## Protein abundance in purified liver mitochondria of high-fat-diet-fed male mice given vehicle [1-218 of 2401]

Male C57BL/6N mice were fed a high-fat diet for eight weeks and then given oral vehicle for four more weeks on the same diet. Liver mitochondria were isolated by differential centrifugation followed by Percoll density-gradient purification. These animals were the diet-matched controls for treatment with an inhibitor of mitochondrial transcription.

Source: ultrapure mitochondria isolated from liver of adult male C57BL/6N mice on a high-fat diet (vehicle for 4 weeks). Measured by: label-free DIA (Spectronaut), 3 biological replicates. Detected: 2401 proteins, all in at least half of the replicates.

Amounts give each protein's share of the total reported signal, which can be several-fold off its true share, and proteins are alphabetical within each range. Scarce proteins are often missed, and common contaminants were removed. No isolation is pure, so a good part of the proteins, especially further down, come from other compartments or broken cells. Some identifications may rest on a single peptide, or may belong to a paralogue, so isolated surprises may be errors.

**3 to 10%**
Atp5f1a (ATP synthase F(1) complex subunit alpha, mitochondrial): known location: mitochondrion and cell membrane.

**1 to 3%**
Acaa2 (3-ketoacyl-CoA thiolase, mitochondrial): known location: mitochondrion; Aldh2 (Aldehyde dehydrogenase, mitochondrial): known location: mitochondrion; Atp5f1b (ATP synthase F(1) complex catalytic subunit beta, mitochondrial): known location: mitochondrion; Cat (Catalase): known location: peroxisome; Cps1 (Carbamoyl-phosphate synthase [ammonia], mitochondrial): known location: mitochondrion and nucleus; Glud1 (Glutamate dehydrogenase 1, mitochondrial): known location: mitochondrion and endoplasmic reticulum; Hmgcs2 (Hydroxymethylglutaryl-CoA synthase, mitochondrial): known location: mitochondrion; Scp2 (Sterol carrier protein 2): known location: cytoplasm and peroxisome.
Uox (Uricase): known location: peroxisome and mitochondrion.

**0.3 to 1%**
Acaa1a (3-ketoacyl-CoA thiolase A, peroxisomal): known location: peroxisome; Acaa1b (3-ketoacyl-CoA thiolase B, peroxisomal): known location: peroxisome; Acadl (Long-chain specific acyl-CoA dehydrogenase, mitochondrial); Acadm (Medium-chain specific acyl-CoA dehydrogenase, mitochondrial): known location: mitochondrion; Acat1 (Acetyl-CoA acetyltransferase, mitochondrial): known location: mitochondrion; Acox1 (Peroxisomal acyl-coenzyme A oxidase 1): known location: peroxisome; Acsl1 (Long-chain-fatty-acid--CoA ligase 1): known location: mitochondrion and peroxisome; Ak2 (Adenylate kinase 2, mitochondrial): known location: mitochondrion; Aldh4a1 (Delta-1-pyrroline-5-carboxylate dehydrogenase, mitochondrial): known location: mitochondrion; Aldh6a1 (Methylmalonate-semialdehyde/malonate-semialdehyde dehydrogenase [acylating], mitochondrial): known location: mitochondrion; Atp5f1c (ATP synthase F(1) complex subunit gamma, mitochondrial): known location: mitochondrion; Atp5pd (ATP synthase peripheral stalk subunit d, mitochondrial): known location: mitochondrion; Atp5po (ATP synthase peripheral stalk subunit OSCP, mitochondrial): known location: mitochondrion; Bdh1 (D-beta-hydroxybutyrate dehydrogenase, mitochondrial): known location: mitochondrion; Ces3a (Carboxylesterase 3A): known location: endoplasmic reticulum; Ces3b (Carboxylesterase 3B): known location: endoplasmic reticulum; Cox4i1 (Cytochrome c oxidase subunit 4 isoform 1, mitochondrial): known location: mitochondrion.
Cox5a (Cytochrome c oxidase subunit 5A, mitochondrial): known location: mitochondrion; Cox5b (Cytochrome c oxidase subunit 5B, mitochondrial): known location: mitochondrion; Cox6b1 (Cytochrome c oxidase subunit 6B1): known location: mitochondrion; Cox6c (Cytochrome c oxidase subunit 6C): known location: mitochondrion; Cryz (Quinone oxidoreductase): known location: cytoplasm; Cyb5a (Cytochrome b5): known location: endoplasmic reticulum and microsome membrane; Cyc1 (Cytochrome c1, heme protein, mitochondrial): known location: mitochondrion; Decr1 (2,4-dienoyl-CoA reductase [(3E)-enoyl-CoA-producing], mitochondrial): known location: mitochondrion; Eci1 (Enoyl-CoA delta isomerase 1, mitochondrial): known location: mitochondrion; Ehhadh (Peroxisomal bifunctional enzyme): known location: peroxisome; Etfa (Electron transfer flavoprotein subunit alpha, mitochondrial): known location: mitochondrion; Etfb (Electron transfer flavoprotein subunit beta): known location: mitochondrion; Etfdh (Electron transfer flavoprotein-ubiquinone oxidoreductase, mitochondrial): known location: mitochondrion; Fdx1 (Adrenodoxin, mitochondrial): known location: mitochondrion; Gcdh (Glutaryl-CoA dehydrogenase, mitochondrial): known location: mitochondrion; Got2 (Aspartate aminotransferase, mitochondrial): known location: mitochondrion and cell membrane; Hadh (Hydroxyacyl-coenzyme A dehydrogenase, mitochondrial): known location: mitochondrion and nucleus.
Hadha (Trifunctional enzyme subunit alpha, mitochondrial): known location: mitochondrion; Hadhb (Trifunctional enzyme subunit beta, mitochondrial): known location: mitochondrion and endoplasmic reticulum; Hoga1 (4-hydroxy-2-oxoglutarate aldolase, mitochondrial): known location: mitochondrion; Hsd17b10 (17beta-hydroxysteroid dehydrogenase type 10/short chain L-3-hydroxyacyl-CoA dehydrogenase); Hsd17b4 (Peroxisomal multifunctional enzyme type 2): known location: peroxisome; Hspa9 (Stress-70 protein, mitochondrial): known location: mitochondrion and nucleus; Hspd1 (60 kDa heat shock protein, mitochondrial): known location: mitochondrion; Hspe1 (10 kDa heat shock protein, mitochondrial): known location: mitochondrion; Mdh2 (Malate dehydrogenase, mitochondrial): known location: mitochondrion; Mgst1 (Microsomal glutathione S-transferase 1): known location: endoplasmic reticulum and mitochondrion; Mtarc2 (Mitochondrial amidoxime reducing component 2): known location: mitochondrion and peroxisome; Mtco2 (Cytochrome c oxidase subunit 2): known location: mitochondrion; Mup18/Mup6/Mup11 (Major urinary protein 18): known location: secreted; Ndufa4 (Cytochrome c oxidase subunit NDUFA4): known location: mitochondrion; Nipsnap1 (Protein NipSnap homolog 1): known location: mitochondrion; Nudt7 (Peroxisomal coenzyme A diphosphatase NUDT7): known location: peroxisome; Oat (Ornithine aminotransferase, mitochondrial): known location: mitochondrion.
Otc (Ornithine transcarbamylase, mitochondrial): known location: mitochondrion; P4hb (Protein disulfide-isomerase): known location: endoplasmic reticulum and melanosome; Pcx (Pyruvate carboxylase); Sardh (Sarcosine dehydrogenase, mitochondrial): known location: mitochondrion; Shmt2 (Serine hydroxymethyltransferase, mitochondrial): known location: mitochondrion and cytoplasm; Slc25a5 (ADP/ATP translocase 2): known location: mitochondrion and membrane; Suclg1 (Succinate--CoA ligase [ADP/GDP-forming] subunit alpha, mitochondrial): known location: mitochondrion; Tst (Thiosulfate sulfurtransferase): known location: mitochondrion; Ugt1a6 (UDP-glucuronosyltransferase 1A6): known location: microsome and endoplasmic reticulum.

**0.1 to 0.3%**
Aadac (Arylacetamide deacetylase): known location: endoplasmic reticulum and microsome membrane; Aadat (Kynurenine/alpha-aminoadipate aminotransferase, mitochondrial): known location: mitochondrion; Aass (Alpha-aminoadipic semialdehyde synthase, mitochondrial): known location: mitochondrion; Abat (4-aminobutyrate aminotransferase, mitochondrial): known location: mitochondrion; Abcd3 (ATP-binding cassette sub-family D member 3): known location: peroxisome; Acad11 (Acyl-CoA dehydrogenase family member 11): known location: peroxisome and mitochondrion; Acads (Short-chain specific acyl-CoA dehydrogenase, mitochondrial): known location: mitochondrion; Acadvl (Very long-chain specific acyl-CoA dehydrogenase, mitochondrial): known location: mitochondrion; Acbd5 (Acyl-CoA-binding domain-containing protein 5): known location: peroxisome; Aco2 (Aconitate hydratase, mitochondrial): known location: mitochondrion; Acox2 (Peroxisomal acyl-coenzyme A oxidase 2): known location: peroxisome; Acsf2 (Medium-chain acyl-CoA ligase ACSF2, mitochondrial): known location: mitochondrion; Acsm1 (Acyl-coenzyme A synthetase ACSM1, mitochondrial): known location: mitochondrion; Actb (Actin, cytoplasmic 1): known location: cytoplasm and cytoskeleton; Agxt (Alanine--glyoxylate aminotransferase): known location: peroxisome and mitochondrion; Agxt2 (Alanine--glyoxylate aminotransferase 2, mitochondrial): known location: mitochondrion; Aifm1 (Apoptosis-inducing factor 1, mitochondrial): known location: mitochondrion and cytoplasm; Ak3 (GTP:AMP phosphotransferase AK3, mitochondrial): known location: mitochondrion; Aldh3a2 (Aldehyde dehydrogenase family 3 member A2): known location: membrane and microsome membrane; Aldh7a1 (Alpha-aminoadipic semialdehyde dehydrogenase): known location: cytoplasm and cytosol; Amacr (Alpha-methylacyl-CoA racemase): known location: peroxisome and mitochondrion; Apoe (Apolipoprotein E): known location: secreted and extracellular space; Atp5f1d (ATP synthase F(1) complex subunit delta, mitochondrial): known location: mitochondrion; Atp5me (ATP synthase F(0) complex subunit e, mitochondrial): known location: mitochondrion.
Atp5mf (ATP synthase F(0) complex subunit f, mitochondrial): known location: mitochondrion; Atp5mg (ATP synthase F(0) complex subunit g, mitochondrial): known location: mitochondrion; Atp5pb (ATP synthase peripheral stalk subunit b, mitochondrial): known location: mitochondrion; Atp5pf (ATP synthase peripheral stalk subunit F6, mitochondrial): known location: mitochondrion; Baat (Bile acid-CoA:amino acid N-acyltransferase): known location: cytoplasm and cytosol; Bhmt (Betaine--homocysteine S-methyltransferase 1): known location: cytoplasm and cytosol; Bphl (Serine hydrolase BPHL): known location: mitochondrion; Calr (Calreticulin): known location: endoplasmic reticulum and cytoplasm; Ccl27 (C-C motif chemokine 27): known location: secreted and nucleus; Ces1c (Carboxylesterase 1C): known location: endoplasmic reticulum; Ces1d (Carboxylesterase 1D): known location: endoplasmic reticulum and cytoplasm; Ces1f (Carboxylesterase 1F): known location: lipid droplet and cytoplasm; Chdh (Choline dehydrogenase, mitochondrial): known location: mitochondrion; Cisd1 (CDGSH iron-sulfur domain-containing protein 1): known location: mitochondrion; Cox7a2 (Cytochrome c oxidase subunit 7A2, mitochondrial): known location: mitochondrion; Cpt2 (Carnitine O-palmitoyltransferase 2, mitochondrial): known location: mitochondrion; Crot (Peroxisomal carnitine O-octanoyltransferase): known location: peroxisome; Cs (Citrate synthase, mitochondrial): known location: mitochondrion; Cyb5r3 (NADH-cytochrome b5 reductase 3): known location: endoplasmic reticulum and mitochondrion; Cycs (Cytochrome c, somatic): known location: mitochondrion; Cyp27a1 (Sterol 26-hydroxylase, mitochondrial): known location: mitochondrion; Cyp2d9 (Cytochrome P450 2D9): known location: endoplasmic reticulum and microsome membrane; Cyp2e1 (Cytochrome P450 2E1): known location: endoplasmic reticulum and microsome membrane; Dbt (Lipoamide acyltransferase component of branched-chain alpha-keto acid dehydrogenase complex, mitochondrial): known location: mitochondrion.
Decr2 (Peroxisomal 2,4-dienoyl-CoA reductase [(3E)-enoyl-CoA-producing]): known location: peroxisome; Dhrs4 (Dehydrogenase/reductase SDR family member 4): known location: peroxisome; Dlat (Dihydrolipoyllysine-residue acetyltransferase component of pyruvate dehydrogenase complex, mitochondrial): known location: mitochondrion; Dld (Dihydrolipoyl dehydrogenase, mitochondrial): known location: mitochondrion and nucleus; Dlst (Dihydrolipoyllysine-residue succinyltransferase component of 2-oxoglutarate dehydrogenase complex, mitochondrial): known location: mitochondrion and nucleus; Dmgdh (Dimethylglycine dehydrogenase, mitochondrial): known location: mitochondrion; Ech1 (Delta(3,5)-Delta(2,4)-dienoyl-CoA isomerase, mitochondrial): known location: mitochondrion and peroxisome; Echs1 (Enoyl-CoA hydratase, mitochondrial): known location: mitochondrion; Eci2 (Enoyl-CoA delta isomerase 2): known location: mitochondrion and peroxisome; Eef1a1 (Elongation factor 1-alpha 1): known location: cytoplasm and nucleus; Ephx2 (Bifunctional epoxide hydrolase 2): known location: cytoplasm and peroxisome; Fabp1 (Fatty acid-binding protein, liver): known location: cytoplasm; Fh (Fumarate hydratase, mitochondrial): known location: mitochondrion and cytoplasm; Fmo5 (Flavin-containing monooxygenase 5): known location: microsome membrane and endoplasmic reticulum; Gatd3 (Glutamine amidotransferase-like class 1 domain-containing protein 3, mitochondrial): known location: mitochondrion; Glyat (Glycine N-acyltransferase): known location: mitochondrion; Gm4952 (Glycine N-acyltransferase-like protein): known location: mitochondrion; Gpd1 (Glycerol-3-phosphate dehydrogenase [NAD(+)], cytoplasmic): known location: cytoplasm; Gpx1 (Glutathione peroxidase 1): known location: cytoplasm and mitochondrion; Gstk1 (Glutathione S-transferase kappa 1): known location: mitochondrion; Hacl1 (2-hydroxyacyl-CoA lyase 1): known location: peroxisome; Hibadh (3-hydroxyisobutyrate dehydrogenase, mitochondrial): known location: mitochondrion; Hint2 (Adenosine 5'-monophosphoramidase HINT2): known location: mitochondrion; Hmgcl (Hydroxymethylglutaryl-CoA lyase, mitochondrial): known location: mitochondrion and peroxisome.
Hsd17b8 ((3R)-3-hydroxyacyl-CoA dehydrogenase): known location: mitochondrion; Hsp90b1 (Endoplasmin): known location: endoplasmic reticulum and sarcoplasmic reticulum lumen; Hspa5 (Endoplasmic reticulum chaperone BiP): known location: endoplasmic reticulum and melanosome; Hspa8 (Heat shock cognate 71 kDa protein): known location: cytoplasm and melanosome; Idh1 (Isocitrate dehydrogenase [NADP] cytoplasmic): known location: cytoplasm and cytosol; Idh2 (Isocitrate dehydrogenase [NADP], mitochondrial): known location: mitochondrion; Ivd (Isovaleryl-CoA dehydrogenase, mitochondrial): known location: mitochondrion; Keg1 (Glycine N-acyltransferase-like protein Keg1): known location: cytoplasm and cytoskeleton; Ldhd (Probable D-lactate dehydrogenase, mitochondrial): known location: mitochondrion; Lrrc59 (Leucine-rich repeat-containing protein 59): known location: microsome membrane and endoplasmic reticulum; Maob (Amine oxidase [flavin-containing] B): known location: mitochondrion; Mccc2 (Methylcrotonoyl-CoA carboxylase beta chain, mitochondrial): known location: mitochondrion; Mtarc1 (Mitochondrial amidoxime-reducing component 1): known location: mitochondrion and membrane; Mtatp8 (ATP synthase F(0) complex subunit 8): known location: mitochondrion; Ndufb10 (NADH dehydrogenase [ubiquinone] 1 beta subcomplex subunit 10): known location: mitochondrion; Ndufc2 (NADH dehydrogenase [ubiquinone] 1 subunit C2): known location: mitochondrion; Ndufs1 (NADH-ubiquinone oxidoreductase 75 kDa subunit, mitochondrial): known location: mitochondrion; Nnt (NAD(P) transhydrogenase, mitochondrial): known location: mitochondrion; Ogdh (2-oxoglutarate dehydrogenase complex component E1): known location: mitochondrion and nucleus; Pcca (Propionyl-CoA carboxylase alpha chain, mitochondrial): known location: mitochondrion; Pdha1 (Pyruvate dehydrogenase E1 component subunit alpha, somatic form, mitochondrial): known location: mitochondrion; Pdhb (Pyruvate dehydrogenase E1 component subunit beta, mitochondrial): known location: mitochondrion; Pdia3 (Protein disulfide-isomerase A3): known location: endoplasmic reticulum and melanosome; Pdia6 (Protein disulfide-isomerase A6).
Pecr (Peroxisomal trans-2-enoyl-CoA reductase): known location: peroxisome; Pgrmc1 (Membrane-associated progesterone receptor component 1): known location: microsome membrane and endoplasmic reticulum; Phb1 (Prohibitin 1): known location: mitochondrion and nucleus; Phb2 (Prohibitin-2): known location: mitochondrion and cytoplasm; Phyh (Phytanoyl-CoA dioxygenase, peroxisomal): known location: peroxisome; Pipox (Peroxisomal sarcosine oxidase): known location: peroxisome; Ppib (Peptidyl-prolyl cis-trans isomerase B): known location: endoplasmic reticulum and melanosome; Prdx1 (Peroxiredoxin-1): known location: cytoplasm; Prdx3 (Thioredoxin-dependent peroxide reductase, mitochondrial): known location: mitochondrion and cytoplasm; Prdx5 (Peroxiredoxin-5, mitochondrial): known location: mitochondrion and cytoplasm; Prodh (Proline dehydrogenase 1, mitochondrial): known location: mitochondrion; Rida (2-iminobutanoate/2-iminopropanoate deaminase): known location: cytoplasm and nucleus; Sdha (Succinate dehydrogenase [ubiquinone] flavoprotein subunit, mitochondrial): known location: mitochondrion; Sdhb (Succinate dehydrogenase [ubiquinone] iron-sulfur subunit, mitochondrial): known location: mitochondrion; Slc25a10 (Mitochondrial dicarboxylate carrier): known location: mitochondrion; Slc25a12 (Electrogenic aspartate/glutamate antiporter SLC25A12, mitochondrial): known location: mitochondrion; Slc25a13 (Electrogenic aspartate/glutamate antiporter SLC25A13, mitochondrial): known location: mitochondrion; Slc25a20 (Mitochondrial carnitine/acylcarnitine carrier protein): known location: mitochondrion; Slc25a22 (Mitochondrial glutamate carrier 1): known location: mitochondrion; Slc25a3 (Solute carrier family 25 member 3): known location: mitochondrion; Slc27a2 (Long-chain fatty acid transport protein 2): known location: endoplasmic reticulum and peroxisome; Sod1 (Superoxide dismutase [Cu-Zn]): known location: cytoplasm and nucleus; Sod2 (Superoxide dismutase [Mn], mitochondrial): known location: mitochondrion; Ssr1 (Translocon-associated protein subunit alpha): known location: endoplasmic reticulum.
Sucla2 (Succinate--CoA ligase [ADP-forming] subunit beta, mitochondrial): known location: mitochondrion; Suclg2 (Succinate--CoA ligase [GDP-forming] subunit beta, mitochondrial): known location: mitochondrion; Suox (Sulfite oxidase, mitochondrial): known location: mitochondrion; Timm13 (Mitochondrial import inner membrane translocase subunit Tim13): known location: mitochondrion; Trap1 (Heat shock protein 75 kDa, mitochondrial): known location: mitochondrion; Tufm (Elongation factor Tu, mitochondrial): known location: mitochondrion; Ugt1a1 (UDP-glucuronosyltransferase 1A1): known location: endoplasmic reticulum; Ugt2a3 (UDP-glucuronosyltransferase 2A3): known location: membrane; Ugt2b1 (UDP-glucuronosyltransferase); Ugt2b5 (UDP-glucuronosyltransferase); Uqcrb (Cytochrome b-c1 complex subunit 7): known location: mitochondrion; Uqcrc1 (Cytochrome b-c1 complex subunit 1, mitochondrial): known location: mitochondrion; Uqcrc2 (Cytochrome b-c1 complex subunit 2, mitochondrial): known location: mitochondrion; Uqcrfs1 (Cytochrome b-c1 complex subunit Rieske, mitochondrial): known location: mitochondrion; Uqcrh (Cytochrome b-c1 complex subunit 6, mitochondrial): known location: mitochondrion; Uqcrq (Cytochrome b-c1 complex subunit 8): known location: mitochondrion; Urah (5-hydroxyisourate hydrolase): known location: peroxisome; Vdac1 (Non-selective voltage-gated ion channel VDAC1): known location: mitochondrion and cell membrane.

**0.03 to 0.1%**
Aldh9a1 (4-trimethylaminobutyraldehyde dehydrogenase): known location: cytoplasm and cytosol; C1qbp (Complement component 1 Q subcomponent-binding protein, mitochondrial); Cpox (Oxygen-dependent coproporphyrinogen-III oxidase, mitochondrial): known location: mitochondrion; Cpt1a (Carnitine O-palmitoyltransferase 1, liver isoform): known location: mitochondrion; Hao1 (2-Hydroxyacid oxidase 1): known location: peroxisome; Hsd3b5 (NADPH-dependent 3-keto-steroid reductase Hsd3b5): known location: endoplasmic reticulum and mitochondrion; Mmut (Methylmalonyl-CoA mutase, mitochondrial): known location: mitochondrion and cytoplasm; Pxmp2 (Peroxisomal membrane protein 2); Slc25a15 (Mitochondrial ornithine transporter 1): known location: mitochondrion; Ugt2b36 (UDP-glucuronosyltransferase).

ATP synthase subunits, Cps1, Aldh2, Hmgcs2 and fatty acid oxidation enzymes head the list, as expected for hepatic mitochondria. Peroxisomal enzymes (catalase, uricase, Acox1, Hsd17b4) and ER proteins (P4hb, Cyb5a, carboxylesterases) also rank high. They reflect co-purifying organelles rather than mitochondrial residents.